Nfix Nuclear factor 1 X-type in Mus musculus [P70257]

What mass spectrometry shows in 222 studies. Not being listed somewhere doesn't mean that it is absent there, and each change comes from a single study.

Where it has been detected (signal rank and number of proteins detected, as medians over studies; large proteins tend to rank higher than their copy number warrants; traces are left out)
- C2C12 cells	no. 650 of 7200 (1 study)
- Pfa1 cells	no. 630 of 4100 (1 study)
- inhibitory forebrain neurons	no. 620 of 3800 (1 study)
- tenocytes	no. 1000 of 6200 (1 study)
- kidney glomerulus	no. 1400 of 8800 (1 study)
- aorta	no. 1000 of 4800 (1 study)
- pancreatic epithelial cells	no. 1200 of 5400 (1 study)
- tendon	no. 850 of 2300 (1 study)
- skin fibroblasts	no. 1400 of 5400 (1 study)
- embryonic cerebral cortex	no. 1500 of 6200 (2 studies, 850 to 2100)
- forebrain excitatory neurons	no. 1300 of 4700 (1 study)
- fibroblasts	no. 1700 of 6400 (2 studies, 1300 to 2100)
- neocortex	no. 1500 of 5100 (1 study)
- lung tumor	no. 1400 of 4400 (1 study)
- IMG microglial cells	no. 1900 of 8100 (1 study)
- skin	no. 1600 of 5400 (2 studies)
- paw skin	no. 1800 of 6900 (2 studies, 1600 to 2100)
- spinal cord stem cell cultures	no. 1600 of 4900 (1 study)
- diaphragm	no. 1900 of 6100 (1 study)
- cortical neurons	no. 1800 of 5800 (6 studies, 820 to 3200)
- cerebellum	no. 1800 of 5500 (9 studies, middle half 1400 to 2000)
- cortical cultures	no. 1600 of 4200 (1 study)
- cultured hippocampal neurons	no. 1700 of 4400 (1 study)
- skeletal muscle	no. 1600 of 4200 (6 studies, 950 to 2800)
- forebrain	no. 2400 of 7600 (1 study)
- thoracic aorta	no. 2500 of 7900 (1 study)
- cortical cultures (Mus musculus with Human alphaherpesvirus 1)	no. 1800 of 4100 (1 study)
- submandibular gland	no. 1900 of 3900 (1 study)
- forepaw	no. 1800 of 3500 (1 study)
- cortico-hippocampal neurons	no. 1900 of 4000 (1 study)
- embryonic fibroblasts	no. 2500 of 6400 (17 studies, middle half 2200 to 2700)
- NIH-3T3 cells	no. 2300 of 5300 (6 studies, 1700 to 3700)
- neural stem cells	no. 2600 of 6500 (2 studies, 1300 to 3900)
- dentate gyrus granule cell layer	no. 2000 of 3700 (1 study)
- 3T3-L1 adipocytes	no. 1800 of 3000 (1 study)
- alveolar type 2 cells	no. 2000 of 3700 (1 study)
- hippocampus	no. 2800 of 6500 (13 studies, middle half 2400 to 3300)
- calvarial osteoblasts	no. 2400 of 4800 (1 study)
- hippocampal neurons	no. 2900 of 7300 (2 studies, 2100 to 3700)
- cardiomyocytes	no. 2600 of 5500 (1 study)
- stomach	no. 3000 of 7700 (3 studies, 1600 to 3500)
- lymph node fibroblastic reticular cells	no. 1800 of 2800 (1 study)
- cardiac outflow tract	no. 2800 of 6200 (1 study)
- astrocytes	no. 3000 of 6800 (2 studies, 2000 to 3900)
- cortical neurons (Mus musculus with West Nile virus)	no. 2500 of 4800 (1 study)
- quadriceps muscle	no. 2500 of 4700 (2 studies, 1900 to 3000)
- ovary	no. 3000 of 6900 (2 studies, 2400 to 3700)
- cerebral cortex	no. 3000 of 6800 (7 studies, 1200 to 4800)
- C2C12 myotubes	no. 2300 of 3800 (3 studies, 1800 to 2400)
- heart	no. 2700 of 5200 (8 studies, middle half 1900 to 3500)
- dentate gyrus	no. 2600 of 4700 (1 study)
- epididymal white adipose tissue	no. 2800 of 5500 (4 studies, 1900 to 4200)
- MIN6 cells	no. 3500 of 8300 (1 study)
- NCU10K cells	no. 2300 of 3600 (1 study)
- kidney	no. 3500 of 8200 (3 studies, 2800 to 6300)
- preMegE bone marrow progenitors	no. 2500 of 4200 (1 study)
- E0771 cells	no. 3000 of 6000 (1 study)
- soleus muscle	no. 2800 of 5000 (3 studies, 1900 to 3200)
- bone marrow inflammatory monocytes	no. 3200 of 6700 (1 study)
- CLU177 cells	no. 2600 of 4100 (1 study)
- heart left ventricle	no. 2800 of 5000 (1 study)
- sublingual gland	no. 2500 of 3900 (1 study)
- ML-1 cells	no. 3400 of 7000 (1 study)
- brain	no. 3500 of 7100 (14 studies, middle half 3300 to 4100)
- liver-recruited macrophages	no. 2800 of 4600 (1 study)
- preCFU-E bone marrow progenitors	no. 2800 of 4400 (1 study)
- lung fibroblasts	no. 3600 of 7100 (1 study)
- sciatic nerve	no. 3500 of 6700 (2 studies, 2900 to 4100)
- subcutaneous white adipose tissue	no. 3400 of 6100 (3 studies, 2400 to 3400)
- liver	no. 3500 of 6400 (28 studies, middle half 3100 to 4100)
- pancreas	no. 3700 of 7400 (2 studies, 3100 to 4400)
- gastrocnemius muscle	no. 3000 of 4700 (2 studies, 2900 to 3100)
- left atrium	no. 3200 of 5300 (2 studies, 2800 to 3500)
- cortical GFP-negative cells	no. 3000 of 4700 (1 study)
- right atrium	no. 3300 of 5500 (2 studies, 2800 to 3800)
- spleen	no. 3900 of 7800 (2 studies, 2800 to 5000)
- lung	no. 3800 of 7400 (8 studies, middle half 2600 to 4200)
- gonadal adipose tissue	no. 3600 of 6400 (1 study)
- muscle stem cells	no. 3400 of 5900 (2 studies, 3200 to 3600)
- nucleus pulposus	no. 3000 of 4300 (1 study)
- primary neurons	no. 4400 of 9200 (1 study)
- right ventricle	no. 3300 of 4900 (2 studies, 3200 to 3300)
- left ventricle	no. 3400 of 5100 (2 studies, 3100 to 3700)
- neural retina	no. 3400 of 5300 (1 study)
- small intestine	no. 3500 of 5200 (1 study)
- pancreatic cancer cells	no. 4100 of 7100 (1 study)
- brown adipose tissue	no. 3700 of 5600 (4 studies, 2200 to 3900)
- large intestine	no. 4200 of 7300 (1 study)
- brain endothelial cells	no. 4000 of 6400 (2 studies, 3100 to 4800)
- testis	no. 4700 of 8900 (2 studies, 4500 to 4900)
- microglia	no. 4600 of 8300 (2 studies, 3500 to 5700)
- spinal cord neural stem cells	no. 3800 of 5400 (1 study)
- hepatocytes	no. 4300 of 7100 (2 studies, 4200 to 4500)
- podocytes	no. 4500 of 7400 (1 study)
- MutuDC cells	no. 4300 of 6400 (1 study)
- peritoneal macrophages	no. 4600 of 6800 (1 study)
- retina	no. 5000 of 7500 (2 studies, 4800 to 5300)
- gonadal white adipocytes	no. 5200 of 7600 (1 study)
- colon	no. 5600 of 8200 (2 studies, 5200 to 5900)
- thymus	no. 5500 of 8000 (1 study)
- glomeruli	no. 6100 of 9700 (1 study)
- hepatoma cells	no. 6000 of 8600 (1 study)

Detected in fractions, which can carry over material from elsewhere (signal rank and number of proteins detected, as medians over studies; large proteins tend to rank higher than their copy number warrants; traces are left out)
- liver, pericentric heterochromatin	no. 180 of 2100 (1 study)
- C2C12 cells, nucleus	no. 310 of 5800 (1 study)
- C2C12 cells, cytoplasm	no. 640 of 6900 (1 study)
- brain, pericentric heterochromatin	no. 420 of 2800 (1 study)
- liver, nucleus	no. 650 of 2800 (1 study)
- forebrain excitatory neurons, nucleus	no. 580 of 2100 (1 study)
- brain, nucleus	no. 820 of 3100 (1 study)

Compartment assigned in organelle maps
- nucleus, including nuclear pore complex	cortical neurons

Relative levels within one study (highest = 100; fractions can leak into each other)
- liver pericentric heterochromatin 100, brain pericentric heterochromatin 32, liver nucleus 8, brain nucleus 5
- microglia 100, BV-2 cells 11, cultured microglia 9
- cerebellum 100, hippocampus 45, cerebral cortex 35
- paw skin 100, sciatic nerve 26, dorsal spinal cord 15, dorsal root ganglion 12
- fractions of neural stem cells: nucleus 100, whole 14, cytosol 6
- cerebellum 100, hippocampus 37, septum 30, frontal cortex 27, down to tectum 17

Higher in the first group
- NPLC0393 vs no NPLC0393, both with CCl4 — liver of male C57BL/6 mice — 1.4x (n=3)
- HCC recurrence vs no recurrence — distant normal liver tissue of mice with hepatocellular carcinoma — 2.4x (n=7)
- Ndufs4 knockout vs non-targeting control — allograft tumors of mouse melanoma cells grown in C57BL/6 mice — 1.8x (n=4)
- valinomycin with oleic acid vs valinomycin alone — mouse NIH-3T3 fibroblasts — quantified only in Valinomycin + oleic acid (n=3)
- cligosiban vs vehicle gel, both with imiquimod — back skin of adult mice — 1.6x (n=6)

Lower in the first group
- Myc knockout vs control — splenic follicular B cells from mice, sorted and activated in culture with anti-IgM and IL-4 for 24 h — quantified only in Control (n=3)
- 4 weeks vs 1 week of age — brain of C57BL/6J mice — 1.5x (n=9)
- DSS colitis day 10 vs healthy — decellularized extracellular matrix of colon from mice — 2.1x (n=5)
- DSS colitis day 38 vs healthy — decellularized extracellular matrix of colon from mice — 2.2x (n=5)
- lysolecithin lesion at 7 dpi vs no injection — corpus callosum of mice — quantified only in 0 dpi control (n=4)
- LPS (24 h) vs untreated, in wild type cells — immortalized adult-derived mouse microglial (IMG) cells — 1.9x (n=3)
- LPS (24 h) vs untreated, in Kdm5b knockout cells — immortalized adult-derived mouse microglial (IMG) cells — 1.8x (n=3)
- 4 weeks vs 1 week of age — kidney of C57BL/6J mice — 1.8x (n=10)
- CCl4 vs olive oil control — liver of male C57BL/6 mice — 1.5x (n=3)
- hepatocyte Tsc1 knockout with RagA GTP vs wild type — livers of adult female mice after 24 h fasting — 1.6x (n=4)
- high-fat diet vs normal chow diet — liver of mice — 1.6x (n=8)
- day 21 vs day 7 of osteogenic differentiation — matrix vesicles isolated from extracellular matrix of MC3T3-E1 mouse osteoblast cultures — 3.5x (n=3)
- Tmed6 knockdown vs control — mouse MIN6 pancreatic beta-cells — 1.6x (n=4)
- CpG vs mock — MutuDC dendritic cell line from mouse — 3.6x (n=3)
- P0 vs E17 — neocortex lysate of CD-1 mice — 1.6x (n=3)
- valinomycin vs vehicle — mouse NIH-3T3 fibroblasts — quantified only in DMSO control (n=3)
- p300/CBP double knockout (day 5) vs wild type — tibialis anterior skeletal muscle of adult mice — 1.3x (n=3)
- old vs young — back skin of mice — 1.4x (n=4)
- imiquimod with vehicle gel vs vehicle gel only — back skin of adult mice — 2.5x (n=6)

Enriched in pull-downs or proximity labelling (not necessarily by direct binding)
- MECP2 BioID pull-down vs luciferase BioID control — BioID streptavidin pull-downs from cultured mouse cortical neurons — 2.3x (n=3)
- EdU pulse vs DMSO control, harvested immediately — streptavidin pull-downs of EdU-labelled DNA-bound proteins from murine polyomavirus-infected C57 mouse embryonic fibroblasts — 3.5x (n=5)
- GR ChIP vs IgG ChIP, low-fat diet — anti-GR chromatin pull-downs from liver of mice on a low-fat diet vs anti-IgG chromatin pull-downs from liver of mice on a low-fat diet — quantified only in LF GR (n=3)
- GR ChIP vs IgG ChIP, high-fat diet — anti-GR chromatin pull-downs from liver of mice on a high-fat diet vs anti-IgG chromatin pull-downs from liver of mice on a high-fat diet — quantified only in HF GR (n=3)
- anti-PER2 immunoprecipitation vs IgG control, wild-type extract — immunoprecipitates from liver nuclear extracts of mice — 2.1x (n=2)
- CLOCK pull-down vs IgG control, ZT7 — chromatin immunoprecipitates from formaldehyde-crosslinked liver of C57BL/6N mice — 2.5x (n=4)
- PROX1 pull-down vs IgG control — chromatin immunoprecipitates from formaldehyde-crosslinked liver of C57BL/6N mice — 2.5x (n=4)
- MCM2-TurboID pull-down vs control — streptavidin pull-downs of biotinylated proteins from S-phase synchronized mouse NIH3T3 cells — quantified only in MCM2 (n=2)
- POLE3-TurboID pull-down vs control — streptavidin pull-downs of biotinylated proteins from S-phase synchronized mouse NIH3T3 cells — quantified only in POLE3 (n=2)
- POLE4-TurboID pull-down vs control — streptavidin pull-downs of biotinylated proteins from S-phase synchronized mouse NIH3T3 cells — quantified only in POLE4 (n=2)

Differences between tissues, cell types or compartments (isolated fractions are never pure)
- cerebellum vs frontal cortex — Mus musculus — 3.5x higher (n=8)
- GFP-positive interneurons vs GFP-negative cells, both from sham mice — Mus musculus — 3.2x higher (n=6)
- GFP-positive interneurons vs GFP-negative cells, both sham — Mus musculus — 2.2x higher (n=6)
- kidney vs brain — Mus musculus — 1.7x lower (n=2)
- kidney vs liver, ZT4 — Mus musculus nuclear extract — 3.8x lower (n=3)
- kidney vs liver, ZT7 — Mus musculus nuclear extract — 6.6x lower (n=3)
- kidney vs liver, ZT10 — Mus musculus nuclear extract — 4x lower (n=3)
- pericentric heterochromatin vs whole nuclei, liver — Mus musculus liver — 9.1x higher (n=3)
- lung vs liver, ZT7 — Mus musculus nuclear extract — 1.6x lower (n=3)
- nucleus vs whole cell input — mouse neural stem cells — 7x higher (n=4)
- nucleus vs cytosol — mouse neural stem cells — 14x higher (n=4)

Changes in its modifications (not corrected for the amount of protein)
- S250 phosphorylation (P70257): HBSS starvation (1 h) vs fed DMEM, in ULK1-re-expressing cells — ULK1/ULK2 double knockout mouse embryonic fibroblasts — 1.9x lower (n=5)
- S265 phosphorylation (P70257): insulin stimulation vs no insulin, both untreated — 3T3-L1 adipocytes differentiated in culture from fibroblasts — 5.1x higher (n=4)
- S265 phosphorylation (P70257): insulin (100 nM, 10 min) vs no insulin, in control cells — mouse 3T3-L1 adipocytes differentiated in culture — 10x higher (n=6)
- S265 phosphorylation (P70257): insulin (100 nM, 10 min) vs no insulin, in chronic insulin-treated cells — mouse 3T3-L1 adipocytes differentiated in culture — 6.2x higher (n=4)
- S265 phosphorylation (P70257): insulin (100 nM, 10 min) vs no insulin, in dexamethasone-treated cells — mouse 3T3-L1 adipocytes differentiated in culture — 16x higher (n=4)
- S265 phosphorylation (P70257): insulin (100 nM, 10 min) vs no insulin, in TNF-treated cells — mouse 3T3-L1 adipocytes differentiated in culture — 9x higher (n=4); this study has 7 more such comparisons
- S265 phosphorylation (P70257): EPO vs untreated, wild-type JAK2 — mouse Ba/F3 pro-B cells expressing JAK2 — 3.7x higher (n=4)
- S265 phosphorylation (P70257): ruxolitinib and EPO vs EPO alone, wild-type JAK2 — mouse Ba/F3 pro-B cells expressing JAK2 — 9.3x lower (n=4)
- S265 phosphorylation (P70257): quizartinib (1.5 h) vs untreated — mouse Ba/F3 cells expressing FLT3-ITD with the insertion in the juxtamembrane domain — 3.4x lower (n=4)
- S265 phosphorylation (P70257): pilocarpine-induced status epilepticus vs mock treatment, both 4 h after, diazepam given to both — hippocampus of adult male C57BL/6N mice — 1.7x higher (n=4)
- S265 phosphorylation (P70257): day 3 vs day 1 after plating, Erk1 R84H — mouse NIH3T3 cell clones stably expressing human Erk1 — 3.3x lower (n=3)
- S265 phosphorylation (P70257): BVD-523 vs no inhibitor, Erk1 R84S, day 3 — mouse NIH3T3 cell clones stably expressing human Erk1 — 6.4x lower (n=3)
- S265 and/or T267 phosphorylation (P70257): 32 °C vs 37 °C, both in 350 mOsm/l medium — quiescent primary lung fibroblasts from mice, grown to confluence in culture — 1.3x lower (n=2)
- S268 phosphorylation (P70257): insulin (100 nM, 10 min) vs no insulin, in control cells — mouse 3T3-L1 adipocytes differentiated in culture — 2.1x lower (n=6)
- S268 phosphorylation (P70257): insulin (100 nM, 10 min) vs no insulin, in MPQ-treated cells — mouse 3T3-L1 adipocytes differentiated in culture — 2.1x lower (n=4)
- S268 phosphorylation (P70257): long-acting glucagon analogue vs vehicle, chow diet — liver of mice — 1.7x lower (n=4)
- S268 phosphorylation (P70257): 32 °C vs 37 °C, both in 350 mOsm/l medium — quiescent primary lung fibroblasts from mice, grown to confluence in culture — 1.7x higher (n=2)
- S271 phosphorylation (P70257): insulin (100 nM, 10 min) vs no insulin, in dexamethasone-treated cells — mouse 3T3-L1 adipocytes differentiated in culture — quantified only in dex insulin (n=4)
- S280 phosphorylation (P70257): insulin stimulation vs no insulin, both untreated — 3T3-L1 adipocytes differentiated in culture from fibroblasts — 1.6x higher (n=4)
- S280 phosphorylation (P70257): insulin (100 nM, 10 min) vs no insulin, in control cells — mouse 3T3-L1 adipocytes differentiated in culture — 1.9x higher (n=6)
- S280 phosphorylation (P70257): chronic insulin vs untreated, both insulin-stimulated — mouse 3T3-L1 adipocytes differentiated in culture — 2.6x lower (n=4)
- S280 phosphorylation (P70257): dexamethasone vs untreated, both insulin-stimulated — mouse 3T3-L1 adipocytes differentiated in culture — 1.6x lower (n=4)
- S288 phosphorylation (P70257): 32 °C vs 37 °C, both in 350 mOsm/l medium — quiescent primary lung fibroblasts from mice, grown to confluence in culture — 1.4x higher (n=2)
- S288 phosphorylation (P70257): day 3 vs day 1 after plating, Erk1 R84H — mouse NIH3T3 cell clones stably expressing human Erk1 — 3.8x higher (n=3)
- S301 phosphorylation (P70257): 32 °C vs 37 °C, both in 350 mOsm/l medium — quiescent primary lung fibroblasts from mice, grown to confluence in culture — 1.6x higher (n=2)
- S301 phosphorylation (P70257): day 3 vs day 1 after plating, Erk1 R84H — mouse NIH3T3 cell clones stably expressing human Erk1 — 1.8x lower (n=3)
- S341 phosphorylation (P70257): insulin (100 nM, 10 min) vs no insulin, in control cells — mouse 3T3-L1 adipocytes differentiated in culture — 1.6x higher (n=6)
- S361 phosphorylation (P70257): chronic insulin vs untreated, both insulin-stimulated — mouse 3T3-L1 adipocytes differentiated in culture — 2x lower (n=4)
- S361 phosphorylation (P70257): 0.5 mM adenine (24 h) vs vehicle — immortalised PER2::LUC mouse embryonic fibroblasts — 2.9x higher (n=4)
- S361 phosphorylation (P70257): 450 mOsm/l medium vs 350 mOsm/l control, both at 37 °C — quiescent primary lung fibroblasts from mice, grown to confluence in culture — 1.5x lower (n=2)